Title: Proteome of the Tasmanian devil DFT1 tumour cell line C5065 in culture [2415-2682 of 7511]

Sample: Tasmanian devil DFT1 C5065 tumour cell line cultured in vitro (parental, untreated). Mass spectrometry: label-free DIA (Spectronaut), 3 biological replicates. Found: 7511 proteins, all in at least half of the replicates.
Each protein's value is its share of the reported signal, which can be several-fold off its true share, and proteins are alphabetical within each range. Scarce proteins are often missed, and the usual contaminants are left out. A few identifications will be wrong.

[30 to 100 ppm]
Gene	Protein
A0A7N4P054	Nudix hydrolase domain-containing protein
AACS	Acetoacetyl-CoA synthetase
AAK1	AP2 associated kinase 1
ABCB8	ATP binding cassette subfamily B member 8
ABI2	Abl interactor 2
ACBD4	Acyl-CoA binding domain containing 4
ACOT13	Acyl-CoA thioesterase 13
ADI1	Acireductone dioxygenase
ADK	Adenosine kinase
AGPAT5	Phospholipid/glycerol acyltransferase domain-containing protein
AKAP8L	A-kinase anchoring protein 8 like
ALDH16A1	Aldehyde dehydrogenase domain-containing protein
ALDH1A3	Aldehyde dehydrogenase
ALDH3B1	Aldehyde dehydrogenase
AMBP	Protein AMBP
AMPH	BAR domain-containing protein
ANAPC7	Anaphase promoting complex subunit 7
ANK3	Ankyrin 3
ANKHD1	Ankyrin repeat and KH domain containing 1
APMAP	Adipocyte plasma membrane-associated protein
ARHGEF10	Rho guanine nucleotide exchange factor 10
ARMC8	Armadillo repeat-containing protein 8
ARMT1	Sugar phosphate phosphatase
ARRB1	Arrestin beta 1
ASPM	Assembly factor for spindle microtubules
ASPSCR1	ASPSCR1 tether for SLC2A4, UBX domain containing
ASS1	Argininosuccinate synthase
ATF1	Activating transcription factor 1
ATG4B	Cysteine protease
ATG7	Ubiquitin-like modifier-activating enzyme ATG7
ATP6V1H	V-type proton ATPase subunit H
ATXN2	Ataxin 2
BABAM2	BRISC and BRCA1-A complex member 2
BCAS2	Pre-mRNA-splicing factor SPF27
BCL10	BCL10 immune signaling adaptor
BROX	BRO1 domain-containing protein BROX
BTAF1	B-TFIID TATA-box binding protein associated factor 1
BTF3	Transcription factor BTF3
C1H22orf39	Synaptic plasticity regulator PANTS
CASK	Calcium/calmodulin dependent serine protein kinase
CCDC127	Coiled-coil domain containing 127
CCDC178	Coiled-coil domain containing 178
CDSN	Corneodesmosin
CEPT1	Choline/ethanolamine phosphotransferase 1
CGGBP1	CGG triplet repeat binding protein 1
CHDH	Choline dehydrogenase
CHTOP	Chromatin target of PRMT1
CISD2	CDGSH iron-sulfur domain-containing protein 2
CLIC4	Chloride intracellular channel protein
CLNS1A	Methylosome subunit pICln
CNOT7	poly(A)-specific ribonuclease
COIL	Coilin
COL5A1	Collagen type V alpha 1 chain
COL6A3	Collagen type VI alpha 3 chain
CORO2B	Coronin
COX20	Cytochrome c oxidase assembly protein COX20, mitochondrial
CPSF2	Cleavage and polyadenylation specificity factor subunit 2
CSNK1A1	Protein kinase domain-containing protein
CUL4B	Cullin family profile domain-containing protein
CWC22	CWC22 spliceosome associated protein homolog
DCAF8	DDB1 and CUL4 associated factor 8
DENND10	UDENN domain-containing protein
DLC1	DLC1 Rho GTPase activating protein
DMAC1	DUF4536 domain-containing protein
DMXL1	Dmx like 1
DNAJC7	DnaJ heat shock protein family (Hsp40) member C7
DNAJC8	DnaJ heat shock protein family (Hsp40) member C8
DPP9	Dipeptidyl peptidase 9
EIF3J	Eukaryotic translation initiation factor 3 subunit J
EMG1	EMG1 N1-specific pseudouridine methyltransferase
ENDOD1	Endonuclease domain containing 1
ERBIN	Erbb2 interacting protein
EXOC7	Exocyst complex component 7
EXOSC1	Exosome component 1
EXOSC2	Ribosomal RNA-processing protein 4
FAM210A	Family with sequence similarity 210 member A
FDX1	Ferredoxin 1
FHIP2A	FHF complex subunit HOOK interacting protein 2A
FMC1	Protein FMC1 homolog
FSD1	Fibronectin type III and SPRY domain containing 1
FXN	Frataxin, mitochondrial
G3VPU0	MAGE domain-containing protein
G3VYQ3	fructose-bisphosphate aldolase
G3WL18	protein disulfide-isomerase
GABARAPL1	GABA type A receptor associated protein like 1
GALNT7	Polypeptide N-acetylgalactosaminyltransferase
GAS2L3	Growth arrest specific 2 like 3
GCSH	Glycine cleavage system H protein
GDA	Guanine deaminase
GK	glycerol kinase
GLB1L	Glycoside hydrolase 35 catalytic domain-containing protein
GLT8D1	Glycosyltransferase 8 domain containing 1
GNE	Glucosamine (UDP-N-acetyl)-2-epimerase/N-acetylmannosamine kinase
GNPDA2	Glucosamine-6-phosphate isomerase
GOLGA5	Golgin subfamily A member 5
GPAM	Glycerol-3-phosphate acyltransferase 1, mitochondrial
GPKOW	G-patch domain and KOW motifs-containing protein
GPT2	alanine transaminase
GSDMB	Gasdermin pore forming domain-containing protein
GYS2	Glycogen [starch] synthase
HECTD1	E3 ubiquitin-protein ligase
HEXIM1	HEXIM P-TEFb complex subunit 1
HID1	HID1 domain containing
HSPA12A	Heat shock protein family A (Hsp70) member 12A
HSPBP1	Nucleotide exchange factor Fes1 domain-containing protein
HTT	Huntingtin
IFT57	Intraflagellar transport protein 57 homolog
IRF2BP2	Interferon regulatory factor 2 binding protein 2
ISCA1	FeS cluster biogenesis domain-containing protein
ITPA	Inosine triphosphatase
ITPRIP	Inositol 1,4,5-trisphosphate receptor interacting protein
JPT2	Jupiter microtubule associated homolog 2
KDM2A	Lysine demethylase 2A
KDSR	3-dehydrosphinganine reductase
KIFBP	KIF-binding protein
KPNA1	Importin subunit alpha
KRI1	Protein KRI1 homolog
LAMB2	Laminin subunit beta 2
LDHD	Lactate dehydrogenase D
LIMA1	LIM domain and actin binding 1
LNPEP	Leucyl and cystinyl aminopeptidase
LOC100915208	Cystatin domain-containing protein
LOC100917402	Phosphatidylinositol transfer protein beta
LOC100925668	Vacuolar protein sorting-associated protein 28 homolog
LOC100930609	DJ-1/PfpI domain-containing protein
LOC100932781	Hypoxanthine phosphoribosyltransferase
LOC105749401	Ubiquitin-like protein 5
LOC111719883	NADP-dependent oxidoreductase domain-containing protein
LONP2	Lon protease homolog 2, peroxisomal
MAGT1	Magnesium transporter 1
MAN2A1	Alpha-mannosidase
MAP2	Microtubule-associated protein
MBD2	MBD domain-containing protein
MCMBP	Mini-chromosome maintenance complex-binding protein
MED10	Mediator of RNA polymerase II transcription subunit 10
MED30	Mediator of RNA polymerase II transcription subunit 30
MOB1A	MOB kinase activator 1A
MPDU1	Mannose-P-dolichol utilization defect 1 protein
MRI1	Methylthioribose-1-phosphate isomerase
MRPS11	Mitochondrial ribosomal protein S11
MRPS14	Mitochondrial ribosomal protein S14
MRPS18B	Small ribosomal subunit protein mS40
MRPS21	Mitochondrial ribosomal protein S21
MRPS24	Mitochondrial ribosomal protein S24
MTIF2	Mitochondrial translational initiation factor 2
MTMR1	Phosphatidylinositol-3,5-bisphosphate 3-phosphatase
MTX2	Metaxin 2
MTX3	Metaxin 3
MYO1C	Myosin IC
NAA10	N-terminal amino-acid N(alpha)-acetyltransferase NatA
NDRG3	NDRG family member 3
NDUFB1	NADH dehydrogenase [ubiquinone] 1 beta subcomplex subunit 1
NDUFB10	NADH dehydrogenase [ubiquinone] 1 beta subcomplex subunit 10
NDUFS8	NADH dehydrogenase [ubiquinone] iron-sulfur protein 8, mitochondrial
NELFCD	Negative elongation factor complex member C/D
NIPBL	Nipped-B protein
NIT1	Nitrilase 1
NKD1	Protein naked cuticle homolog
NKRF	NFKB repressing factor
NMNAT1	Nicotinamide-nucleotide adenylyltransferase
NMT2	Glycylpeptide N-tetradecanoyltransferase
NOC3L	Nucleolar complex protein 3 homolog
NRF1	Nuclear respiratory factor 1
NUP188	Nucleoporin 188
NUP37	Nucleoporin 37
OSBPL9	Oxysterol-binding protein
OXSR1	non-specific serine/threonine protein kinase
PABIR2	PABIR family member 2
PANK1	Pantothenate kinase 1
PAPOLA	Poly(A) polymerase
PARS2	proline--tRNA ligase
PCBD2	4a-hydroxytetrahydrobiopterin dehydratase
PCYT1B	choline-phosphate cytidylyltransferase
PDCL3	Phosducin like 3
PDE6D	Retinal rod rhodopsin-sensitive cGMP 3',5'-cyclic phosphodiesterase subunit delta
PGM2L1	Phosphoglucomutase 2 like 1
PGRMC2	Cytochrome b5 heme-binding domain-containing protein
PICALM	Phosphatidylinositol binding clathrin assembly protein
PLAA	Phospholipase A2 activating protein
PMM2	Phosphomannomutase
POGLUT2	Protein O-glucosyltransferase 2
POLR1B	DNA-directed RNA polymerase subunit beta
POLR2F	DNA-directed RNA polymerases I, II, and III subunit RPABC2
POLR3C	DNA-directed RNA polymerase III subunit RPC3
PPFIBP2	PPFIA binding protein 2
PPP1R14C	Protein phosphatase 1 regulatory subunit 14
PPP3R1	Protein phosphatase 3 regulatory subunit B, alpha
PRPF38B	Pre-mRNA-splicing factor 38B
PRRC2A	Proline rich coiled-coil 2A
PRRC2C	BAT2 N-terminal domain-containing protein
PTPN23	Protein tyrosine phosphatase non-receptor type 23
PUM3	PUM-HD domain-containing protein
PWP2	Small-subunit processome Utp12 domain-containing protein
QRICH1	Glutamine rich 1
RAB27A	small monomeric GTPase
RAB38	Ras-related protein Rab
RAB4A	Ras-related protein Rab-4
RAB4B	Ras-related protein Rab-4
RAB5B	RAB5B, member RAS oncogene family
RAD50	Zinc-hook domain-containing protein
RBBP7	RB binding protein 7, chromatin remodeling factor
RBFOX2	RNA binding protein fox-1 homolog 2
RBM15	RNA binding motif protein 15
RBM27	RNA binding motif protein 27
RBM34	RNA binding motif protein 34
RBM39	RNA binding motif protein 39
RBM42	RNA-binding protein 42
RHOG	Ras homolog family member G
RNASEH2B	Ribonuclease H2 subunit B
RO60	Ro60, Y RNA binding protein
RPIA	ribose-5-phosphate isomerase
RPRD1B	Regulation of nuclear pre-mRNA domain-containing protein
RRAGC	Ras-related GTP-binding protein
RWDD1	RWD domain containing 1
SCAF4	SR-related CTD associated factor 4
SCAMP1	Secretory carrier-associated membrane protein
SCAMP3	Secretory carrier-associated membrane protein
SCLY	Aminotransferase class V domain-containing protein
SDCBP	Syndecan binding protein
SDR16C5	Short chain dehydrogenase/reductase family 16C member 5
SEC63	SEC63 homolog, protein translocation regulator
SETD3	protein-histidine N-methyltransferase
SFXN2	Sidoreflexin
SHOC2	SHOC2 leucine rich repeat scaffold protein
SLC16A1	Solute carrier family 16 member 1
SLC25A17	Solute carrier family 25 member 17
SLC30A7	Zinc transporter
SMC4	Structural maintenance of chromosomes protein
SMNDC1	Survival motor neuron domain containing 1
SRRM2	Spt5 C-terminal domain-containing protein
STAG2	Cohesin subunit SA
STK10	non-specific serine/threonine protein kinase
SYNGR1	Synaptogyrin
SYNPO	Synaptopodin
TAB3	TGF-beta activated kinase 1 (MAP3K7) binding protein 3
TBCC	Tubulin folding cofactor C
TBL3	Transducin beta like 3
THG1L	Probable tRNA(His) guanylyltransferase
THOC5	THO complex 5
TIA1	TIA1 cytotoxic granule associated RNA binding protein
TM9SF1	Transmembrane 9 superfamily member
TMEM106B	Transmembrane protein 106B
TMEM165	GDT1 family protein
TMTC3	dolichyl-phosphate-mannose--protein mannosyltransferase
TNPO3	Transportin 3
TPM2	Tropomyosin 2
TRABD	TraB domain containing
TRAPPC3	Trafficking protein particle complex 3
TRIP12	E3 ubiquitin-protein ligase
TST	Sulfurtransferase
TWF2	Twinfilin actin binding protein 2
UAP1	UDP-N-acetylglucosamine pyrophosphorylase 1
UBE2R2	UBC core domain-containing protein
UBE2Z	Ubiquitin conjugating enzyme E2 Z
UPRT	Uracil phosphoribosyltransferase homolog
UTP6	UTP6 small subunit processome component
VPS11	Vacuolar protein sorting-associated protein 11 homolog
VPS51	Vacuolar protein sorting-associated protein 51 homolog
VTA1	Vesicle trafficking 1
WASHC3	WASH complex subunit 3
WDFY1	WD repeat and FYVE domain containing 1
WDR44	WD repeat-containing protein 44
YLPM1	YLP motif containing 1
ZC3HC1	Zinc finger C3HC-type containing 1
ZCCHC24	CCHC-type domain-containing protein
ZEB2	Zinc finger E-box binding homeobox 2
ZFR	Zinc finger RNA binding protein
ZNF638	Zinc finger protein 638